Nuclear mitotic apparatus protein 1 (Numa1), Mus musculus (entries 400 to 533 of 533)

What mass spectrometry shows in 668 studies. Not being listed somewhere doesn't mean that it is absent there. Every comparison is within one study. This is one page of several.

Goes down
  IgE, IL-4 and IL-33 vs untreated, in cultured primary mouse mast cells: 2× (n=4)
  24 h activation with anti-CD3/CD28 vs resting, young mice, in naive CD4+ T cells purified from spleens of mice: 1.8× (n=3)
  P0 vs E17, in neocortex lysate of CD-1 mice: 1.5× (n=3)
  postnatal day 5 vs day 2, in oocytes isolated from mouse ovaries: 2.3× (n=6)
  postnatal day 15 vs day 10, in oocytes isolated from mouse ovaries: 2.4× (n=6)
  beta-cell Vps41 knockout vs floxed control, in pancreatic islets of female mice: 1.6× (n=3)
  ERK inhibitor (24 h) vs DMSO, in primary myoblasts isolated from mouse gastrocnemius muscle and expanded in culture: 1.6× (n=3)
  IFN-γ activation vs resting, in phagosomes isolated from RAW264.7 mouse macrophages: 4.7× (n=3)
  Mycobacterium abscessus infection vs uninfected, in microvesicles isolated from culture medium of mouse RAW 264.7 macrophages: 3.9× (n=3)

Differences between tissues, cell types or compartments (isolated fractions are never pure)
  brain capillary fraction vs whole brain lysate, in Mus musculus: 4.8× higher (n=4)
  isolated brain endothelial cells vs full brain tissue, in Mus musculus: 6.2× higher (n=4)
  cerebellum vs frontal cortex, in Mus musculus: 2.6× higher (n=8)
  dentate gyrus granule cells vs CA pyramidal cells, in Mus musculus: 4.1× higher (n=2)
  distal vs proximal colon epithelium, in Mus musculus: 1.6× lower (n=4)
  dorsal spinal cord vs dorsal root ganglia, in Mus musculus: 2.4× lower (n=6)
  crypt region (Paneth cell-enriched) vs villi, in laser-capture microdissected regions of mouse small intestine: 2.1× higher (n=3)
  villi vs crypts, both pair-fed, in Mus musculus: 2× lower (n=7)
  kidney vs brain, in Mus musculus: 1.5× higher (n=2)
  kidney vs brain, in Mus musculus: 1.4× higher (n=2)
  kidney vs liver, ZT7, in Mus musculus nuclear extract: 1.5× higher (n=3)
  left atrium vs left ventricle, in heart tissue of mice: 2× higher (n=3)
  liver vs kidney, in Mus musculus: 1.4× lower (n=4)
  lung vs kidney, in Mus musculus: 63× higher (n=3)
  lung vs liver, ZT10, in Mus musculus nuclear extract: 2× higher (n=3)
  nucleus vs whole cell input, in mouse neural stem cells: 12× higher (n=4)
  nucleus vs cytosol, in mouse neural stem cells: 17× higher (n=4)
  podocytes vs endothelial cells, in Mus musculus: 2.3× lower (n=5)
  preCFU-E vs preMegE, both wild type, in Mus musculus: 1.5× lower (n=3)
  outer nuclear layer vs photoreceptor segments, in control mice, in Mus musculus: 1.9× higher (n=6)
  right atrium vs right ventricle, in heart tissue of mice: 3.3× higher (n=3)
  TIS vs parental cell lysate, in Mus musculus T-cell blasts: 7.2× lower (n=3)
  exosomes vs parental cell lysate, in Mus musculus T-cell blasts: 2.2× lower (n=3)
  exosomes vs parental cell lysate, in Mus musculus T-cell blasts: 9.9× lower (n=3)
  telencephalon vs cerebellum, in Mus musculus: 1.4× lower (n=4)
  tendon vs central muscle, in soleus muscle of mice, dissected into parts: 2.9× higher (n=4)
  tendon vs muscle-tendon junction, in soleus muscle of mice, dissected into parts: 2.4× higher (n=4)

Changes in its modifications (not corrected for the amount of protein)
  S1221 phosphorylation (E9Q7G0): dexamethasone vs untreated, both insulin-stimulated, in mouse 3T3-L1 adipocytes differentiated in culture: 1.8× higher (n=4)
  S1221 phosphorylation (E9Q7G0): dexamethasone vs untreated, both unstimulated, in mouse 3T3-L1 adipocytes differentiated in culture: 1.6× higher (n=4)
  S167 phosphorylation (E9Q7G0): MEK inhibitor vs DMSO, in mouse Ba/F3 pro-B cells expressing JAK2 V617F: 2.7× lower (n=4)
  S167 phosphorylation (E9Q7G0): Fgfr2 lacking exon 18 overexpression vs GFP, in mouse NMuMG mammary epithelial cells stably expressing the indicated construct: 1.6× lower (n=4)
  S1739 phosphorylation (E9Q7G0): insulin (100 nM, 10 min) vs no insulin, in dexamethasone-treated cells, in mouse 3T3-L1 adipocytes differentiated in culture: 1.7× higher (n=4)
  S1739 phosphorylation (E9Q7G0): pilocarpine-induced status epilepticus vs mock treatment, both 4 h after, diazepam given to both, in hippocampus of adult male C57BL/6N mice: 1.4× higher (n=4)
  S1739 phosphorylation (E9Q7G0): Fgfr2 lacking exon 18 fused to Bicc1 vs full-length Fgfr2 fused to Bicc1, in mouse NMuMG mammary epithelial cells stably expressing the indicated construct: 1.5× lower (n=3)
  S1751 phosphorylation (E9Q7G0): etoposide (0.5 µM, 4 h) vs untreated, in mouse embryonic stem cells grown in SILAC medium: 6.5× lower (n=2)
  S1771 phosphorylation (E9Q7G0): JAK2 V617F vs wild-type JAK2, both untreated, in mouse Ba/F3 pro-B cells expressing JAK2: 4.1× higher (n=4)
  S1771 phosphorylation (UID96178): 1 Gy X-rays vs unirradiated, 5 min after irradiation, in mouse IB10 embryonic stem cells: 1.8× higher (n=6)
  S1774 phosphorylation (E9Q7G0): JAK2 V617F vs wild-type JAK2, both untreated, in mouse Ba/F3 pro-B cells expressing JAK2: 2.8× higher (n=4)
  S1774 phosphorylation (E9Q7G0): Ybx1 shRNA knockdown vs non-targeting shRNA, in mouse Ba/F3 pro-B cells expressing JAK2 V617F: 3.9× higher (n=4)
  S1782 phosphorylation (E9Q7G0): JAK2 V617F vs wild-type JAK2, both untreated, in mouse Ba/F3 pro-B cells expressing JAK2: 2.1× higher (n=4)
  S1782 phosphorylation (E9Q7G0): HBSS starvation (1 h) vs fed DMEM, in ULK1-re-expressing cells, in ULK1/ULK2 double knockout mouse embryonic fibroblasts: 1.6× higher (n=5)
  S1812 phosphorylation (E9Q7G0): HBSS starvation (1 h) vs fed DMEM, in ULK1-re-expressing cells, in ULK1/ULK2 double knockout mouse embryonic fibroblasts: 1.7× higher (n=5)
  S1835 phosphorylation (E9Q7G0): antimycin A vs untreated, both insulin-stimulated, in mouse 3T3-L1 adipocytes differentiated in culture: 7.7× higher (n=4)
  S1835 phosphorylation (E9Q7G0): antimycin A vs untreated, both unstimulated, in mouse 3T3-L1 adipocytes differentiated in culture: 7.9× higher (n=4)
  S1835 phosphorylation (E9Q7G0): 72 h of epiblast-like cell induction vs untreated, in mouse embryonic stem cells (E14TG2a) differentiated towards epiblast-like cells: 3.3× higher (n=4)
  S1835 phosphorylation (E9Q7G0): 4OHT induction of cRAF-ErT2 (2 h) vs non-induced, both with DMSO, in Erk1-knockout, Erk2-null mouse embryonic stem cells expressing analogue-sensitive Erk2 Q103A and inducible cRAF-ErT2: 1.8× lower (n=3)
  S1835 phosphorylation (E9Q7G0): day 3 vs day 1 after plating, Erk1 R84S, in mouse NIH3T3 cell clones stably expressing human Erk1: 7.7× higher (n=3)
  S1844 phosphorylation (E9Q7G0): BCNU and auranofin (2 h) vs untreated, both stimulated with insulin, in 3T3-L1 adipocytes differentiated in culture from fibroblasts: 2.6× higher (n=4)
  S1844 phosphorylation (E9Q7G0): Ybx1 shRNA knockdown vs non-targeting shRNA, in mouse Ba/F3 pro-B cells expressing JAK2 V617F: 1.7× higher (n=4)
  S1844 phosphorylation (E9Q7G0): HBSS starvation (1 h) vs fed DMEM, in ULK1-re-expressing cells, in ULK1/ULK2 double knockout mouse embryonic fibroblasts: 2.1× lower (n=5)
  S1844 phosphorylation (E9Q7G0): etoposide (0.5 µM, 4 h) vs untreated, in mouse embryonic stem cells grown in SILAC medium: 6× lower (n=2)
  S1844 phosphorylation (E9Q7G0): day 3 vs day 1 after plating, wild-type Erk1, in mouse NIH3T3 cell clones stably expressing human Erk1: 3.3× lower (n=3)
  S1844 phosphorylation (E9Q7G0): Fgfr2 lacking exon 18 overexpression vs GFP, in mouse NMuMG mammary epithelial cells stably expressing the indicated construct: 1.5× lower (n=4)
  S1874 phosphorylation (E9Q7G0): EPO vs untreated, wild-type JAK2, in mouse Ba/F3 pro-B cells expressing JAK2: 2.1× higher (n=4)
  S1874 phosphorylation (E9Q7G0): ruxolitinib and EPO vs EPO alone, wild-type JAK2, in mouse Ba/F3 pro-B cells expressing JAK2: 6.2× lower (n=4)
  S1951 phosphorylation (E9Q7G0): BCNU and auranofin (2 h) vs untreated, both stimulated with insulin, in 3T3-L1 adipocytes differentiated in culture from fibroblasts: 2× higher (n=4)
  S1951 phosphorylation (E9Q7G0): insulin (100 nM, 10 min) vs no insulin, in control cells, in mouse 3T3-L1 adipocytes differentiated in culture: 5.7× higher (n=6)
  S1951 phosphorylation (E9Q7G0): insulin (100 nM, 10 min) vs no insulin, in dexamethasone-treated cells, in mouse 3T3-L1 adipocytes differentiated in culture: quantified only in dex insulin (n=4)
  S1973 phosphorylation (E9Q7G0): insulin (100 nM, 10 min) vs no insulin, in control cells, in mouse 3T3-L1 adipocytes differentiated in culture: 31× higher (n=6)
  S1973 phosphorylation (E9Q7G0): insulin (100 nM, 10 min) vs no insulin, in chronic insulin-treated cells, in mouse 3T3-L1 adipocytes differentiated in culture: 13× higher (n=4)
  S1973 phosphorylation (E9Q7G0): chronic insulin vs untreated, both insulin-stimulated, in mouse 3T3-L1 adipocytes differentiated in culture: 5.9× lower (n=4)
  S1973 phosphorylation (E9Q7G0): JAK2 V617F vs wild-type JAK2, both untreated, in mouse Ba/F3 pro-B cells expressing JAK2: quantified only in V617F untreated (n=4)
  S1973 phosphorylation (E9Q7G0): quizartinib (24 h) vs untreated, in mouse Ba/F3 cells expressing FLT3-ITD with the insertion in the juxtamembrane domain: 2.2× lower (n=4)
  S1974 phosphorylation (E9Q7G0): insulin stimulation vs no insulin, both untreated, in 3T3-L1 adipocytes differentiated in culture from fibroblasts: 15× higher (n=4)
  S1974 phosphorylation (E9Q7G0): insulin (100 nM, 10 min) vs no insulin, in control cells, in mouse 3T3-L1 adipocytes differentiated in culture: 38× higher (n=6)
  S1974 phosphorylation (E9Q7G0): insulin (100 nM, 10 min) vs no insulin, in dexamethasone-treated cells, in mouse 3T3-L1 adipocytes differentiated in culture: 13× higher (n=4)
  S1974 phosphorylation (E9Q7G0): insulin (100 nM, 10 min) vs no insulin, in TNF-treated cells, in mouse 3T3-L1 adipocytes differentiated in culture: 38× higher (n=4)
  S1974 phosphorylation (E9Q7G0): insulin (100 nM, 10 min) vs no insulin, in antimycin A-treated cells, in mouse 3T3-L1 adipocytes differentiated in culture: 29× higher (n=4); this study has 3 more such comparisons
  S1974 phosphorylation (E9Q7G0): JAK2 V617F vs wild-type JAK2, both untreated, in mouse Ba/F3 pro-B cells expressing JAK2: 3.8× higher (n=4)
  S1974 phosphorylation (E9Q7G0): EPO vs untreated, wild-type JAK2, in mouse Ba/F3 pro-B cells expressing JAK2: 4× higher (n=4)
  S1974 phosphorylation (E9Q7G0): ruxolitinib and EPO vs EPO alone, wild-type JAK2, in mouse Ba/F3 pro-B cells expressing JAK2: quantified only in WT EPO (n=4)
  S1974 phosphorylation (E9Q7G0): quizartinib (1.5 h) vs untreated, in mouse Ba/F3 cells expressing FLT3-ITD with the insertion in the juxtamembrane domain: 4× lower (n=4)
  S1974 phosphorylation (E9Q7G0): quizartinib (24 h) vs untreated, in mouse Ba/F3 cells expressing FLT3-ITD with the insertion in the juxtamembrane domain: 4× lower (n=4)
  S1974 phosphorylation (E9Q7G0): quizartinib (24 h) vs untreated, in mouse Ba/F3 cells expressing FLT3-ITD with the insertion in the tyrosine kinase domain: 7.1× lower (n=4)
  S1974 phosphorylation (E9Q7G0): HBSS starvation (1 h) vs fed DMEM, in ULK1-re-expressing cells, in ULK1/ULK2 double knockout mouse embryonic fibroblasts: 12× lower (n=5)
  S1974 phosphorylation (E9Q7G0): 5 min of epiblast-like cell induction vs untreated, in mouse embryonic stem cells (E14TG2a) differentiated towards epiblast-like cells: 9× higher (n=4)
  S1974 phosphorylation (E9Q7G0): 1-NM-PP1 vs DMSO pretreatment, both with 4OHT induction, in Erk1-knockout, Erk2-null mouse embryonic stem cells expressing analogue-sensitive Erk2 Q103A and inducible cRAF-ErT2: 1.8× lower (n=3)
  S1974 phosphorylation (E9Q7G0): pilocarpine-induced status epilepticus vs mock treatment, both 4 h after, diazepam given to both, in hippocampus of adult male C57BL/6N mice: 2.7× higher (n=4)
  S1974 phosphorylation (E9Q7G0): pilocarpine-induced status epilepticus vs mock treatment, both 24 h after, diazepam given to both, in hippocampus of adult male C57BL/6N mice: 1.5× higher (n=4)
  S1974 phosphorylation (E9Q7G0): BVD-523 vs no inhibitor, Erk1 R84S, day 3, in mouse NIH3T3 cell clones stably expressing human Erk1: 3.5× lower (n=3)
  S1974 phosphorylation (E9Q7G0): norepinephrine (30 min) vs untreated, in isolated pancreatic islets of mice: 1.4× lower (n=3)
  S2008 phosphorylation (E9Q7G0): EPO vs untreated, wild-type JAK2, in mouse Ba/F3 pro-B cells expressing JAK2: 3.7× higher (n=4)
  S2029 phosphorylation (E9Q7G0): 4OHT induction of cRAF-ErT2 (2 h) vs non-induced, both with DMSO, in Erk1-knockout, Erk2-null mouse embryonic stem cells expressing analogue-sensitive Erk2 Q103A and inducible cRAF-ErT2: 1.5× higher (n=3)
  S2029 phosphorylation (E9Q7G0): norepinephrine (30 min) vs untreated, in isolated pancreatic islets of mice: 1.5× lower (n=3)
  S2059 phosphorylation (E9Q7G0): JAK2 V617F vs wild-type JAK2, both untreated, in mouse Ba/F3 pro-B cells expressing JAK2: 3.3× higher (n=4)
  S2059 phosphorylation (E9Q7G0): EPO vs untreated, wild-type JAK2, in mouse Ba/F3 pro-B cells expressing JAK2: 2.2× higher (n=4)
  S2059 phosphorylation (E9Q7G0): long-acting glucagon analogue vs vehicle, chow diet, in liver of mice: 1.6× lower (n=4)
  S2059 phosphorylation (E9Q7G0): Fgfr2 lacking exon 18 overexpression vs GFP, in mouse NMuMG mammary epithelial cells stably expressing the indicated construct: 1.7× lower (n=4)
  S269 phosphorylation (E9Q7G0): antimycin A vs untreated, both insulin-stimulated, in mouse 3T3-L1 adipocytes differentiated in culture: 3.2× lower (n=4)
  S270 phosphorylation (E9Q7G0): BCNU and auranofin (2 h) vs untreated, both without insulin, in 3T3-L1 adipocytes differentiated in culture from fibroblasts: 2.5× higher (n=4)
  S270 phosphorylation (E9Q7G0): BCNU and auranofin (2 h) vs untreated, both stimulated with insulin, in 3T3-L1 adipocytes differentiated in culture from fibroblasts: 2× higher (n=4)
  S270 phosphorylation (E9Q7G0): ruxolitinib and EPO vs EPO alone, wild-type JAK2, in mouse Ba/F3 pro-B cells expressing JAK2: 2.1× higher (n=4)
  S270 phosphorylation (E9Q7G0): quizartinib (24 h) vs untreated, in mouse Ba/F3 cells expressing FLT3-ITD with the insertion in the juxtamembrane domain: 2.6× higher (n=4)
  S270 phosphorylation (E9Q7G0): etoposide (0.5 µM, 4 h) vs untreated, in mouse embryonic stem cells grown in SILAC medium: 8.6× higher (n=2)
  S270 phosphorylation (UID25497): 1 Gy X-rays vs unirradiated, 0.5 h after irradiation, in mouse IB10 embryonic stem cells: 3.2× higher (n=6)
  S270 phosphorylation (UID25497): 1 Gy X-rays vs unirradiated, 0.5 h after irradiation, in Xrcc5 (Ku80) knockout cells, in Xrcc5 (Ku80) knockout mouse IB10 embryonic stem cells: 3.4× higher (n=4)
  S270 phosphorylation (E9Q7G0): 32 °C vs 37 °C, both in 350 mOsm/l medium, in quiescent primary lung fibroblasts from mice, grown to confluence in culture: 1.5× lower (n=2)
  S270 phosphorylation (E9Q7G0): 15 Gy irradiation vs no irradiation, PARPi-naive tumours, in BRCA1-deficient KB1P mammary tumours of mice: 17× higher (n=12)
  S274 phosphorylation (E9Q7G0): dexamethasone vs untreated, both insulin-stimulated, in mouse 3T3-L1 adipocytes differentiated in culture: 2× lower (n=4)
  S398 phosphorylation (E9Q7G0): chronic insulin vs untreated, both insulin-stimulated, in mouse 3T3-L1 adipocytes differentiated in culture: 1.8× lower (n=4)
  S398 phosphorylation (E9Q7G0): quizartinib (24 h) vs untreated, in mouse Ba/F3 cells expressing FLT3-ITD with the insertion in the juxtamembrane domain: 1.8× higher (n=4)
  S398 phosphorylation (E9Q7G0): day 3 vs day 1 after plating, wild-type Erk1, in mouse NIH3T3 cell clones stably expressing human Erk1: 1.8× higher (n=3)
  S398 phosphorylation (E9Q7G0): Fgfr2 lacking exon 18 fused to Bicc1 vs full-length Fgfr2 fused to Bicc1, in mouse NMuMG mammary epithelial cells stably expressing the indicated construct: 1.6× lower (n=3)
  T1758 phosphorylation (E9Q7G0): cisplatin (5 µM, 4 h) vs untreated, in mouse embryonic stem cells grown in SILAC medium: 1.6× lower (n=6)
  T1758 phosphorylation (E9Q7G0): etoposide (0.5 µM, 4 h) vs untreated, in mouse embryonic stem cells grown in SILAC medium: 5.5× lower (n=2)
  T1770 phosphorylation (E9Q7G0): Ybx1 shRNA knockdown vs non-targeting shRNA, in mouse Ba/F3 pro-B cells expressing JAK2 V617F: 3.2× higher (n=4)
  T1976 phosphorylation (E9Q7G0): chronic insulin vs untreated, both insulin-stimulated, in mouse 3T3-L1 adipocytes differentiated in culture: 4.2× lower (n=4)
  T1976 phosphorylation (E9Q7G0): dexamethasone vs untreated, both insulin-stimulated, in mouse 3T3-L1 adipocytes differentiated in culture: 3.8× lower (n=4)
  T1976 phosphorylation (E9Q7G0): 4OHT induction of cRAF-ErT2 (2 h) vs non-induced, both with DMSO, in Erk1-knockout, Erk2-null mouse embryonic stem cells expressing analogue-sensitive Erk2 Q103A and inducible cRAF-ErT2: 1.7× higher (n=3)
  T1976 phosphorylation (E9Q7G0): 1-NM-PP1 vs DMSO pretreatment, both with 4OHT induction, in Erk1-knockout, Erk2-null mouse embryonic stem cells expressing analogue-sensitive Erk2 Q103A and inducible cRAF-ErT2: 1.5× lower (n=3)
  T1982 phosphorylation (E9Q7G0): chronic insulin vs untreated, both insulin-stimulated, in mouse 3T3-L1 adipocytes differentiated in culture: 2.1× lower (n=4)
  T1982 phosphorylation (E9Q7G0): ruxolitinib and EPO vs EPO alone, wild-type JAK2, in mouse Ba/F3 pro-B cells expressing JAK2: 2.2× lower (n=4)
  T1982 phosphorylation (E9Q7G0): HBSS starvation (1 h) vs fed DMEM, in ULK1-re-expressing cells, in ULK1/ULK2 double knockout mouse embryonic fibroblasts: 1.5× higher (n=5)
  T1982 phosphorylation (E9Q7G0): 4OHT induction of cRAF-ErT2 (2 h) vs non-induced, both with DMSO, in Erk1-knockout, Erk2-null mouse embryonic stem cells expressing analogue-sensitive Erk2 Q103A and inducible cRAF-ErT2: 1.6× higher (n=3)
  T1982 phosphorylation (E9Q7G0): 1-NM-PP1 vs DMSO pretreatment, both with 4OHT induction, in Erk1-knockout, Erk2-null mouse embryonic stem cells expressing analogue-sensitive Erk2 Q103A and inducible cRAF-ErT2: 1.7× lower (n=3)
  T1982 phosphorylation (E9Q7G0): day 3 vs day 1 after plating, Erk1 R84H, in mouse NIH3T3 cell clones stably expressing human Erk1: 2.2× lower (n=3)
  T1982 phosphorylation (E9Q7G0): full-length Fgfr2 overexpression vs GFP, in mouse NMuMG mammary epithelial cells stably expressing the indicated construct: 1.6× lower (n=4)
  T1982 phosphorylation (E9Q7G0): Fgfr2 lacking exon 18 overexpression vs GFP, in mouse NMuMG mammary epithelial cells stably expressing the indicated construct: 2.2× lower (n=4)
  T1982 phosphorylation (E9Q7G0): Fgfr2 lacking exon 18 fused to Bicc1 vs full-length Fgfr2 fused to Bicc1, in mouse NMuMG mammary epithelial cells stably expressing the indicated construct: 1.8× lower (n=3)
  T1997 phosphorylation (E9Q7G0): HBSS starvation (1 h) vs fed DMEM, in ULK1-re-expressing cells, in ULK1/ULK2 double knockout mouse embryonic fibroblasts: 3× higher (n=5)
  T1997 phosphorylation (E9Q7G0): Fgfr2 lacking exon 18 fused to Bicc1 vs full-length Fgfr2 fused to Bicc1, in mouse NMuMG mammary epithelial cells stably expressing the indicated construct: 1.6× lower (n=3)
  T2037 phosphorylation (E9Q7G0): HBSS starvation (1 h) vs fed DMEM, in ULK1-re-expressing cells, in ULK1/ULK2 double knockout mouse embryonic fibroblasts: 2.7× higher (n=5)
  T2037 phosphorylation (E9Q7G0): full-length Fgfr2 overexpression vs GFP, in mouse NMuMG mammary epithelial cells stably expressing the indicated construct: 1.7× lower (n=4)
  T2054 phosphorylation (E9Q7G0): JAK2 V617F vs wild-type JAK2, both untreated, in mouse Ba/F3 pro-B cells expressing JAK2: quantified only in V617F untreated (n=4)
  Y1858 phosphorylation (E9Q7G0): insulin (100 nM, 10 min) vs no insulin, in control cells, in mouse 3T3-L1 adipocytes differentiated in culture: 1.9× higher (n=6)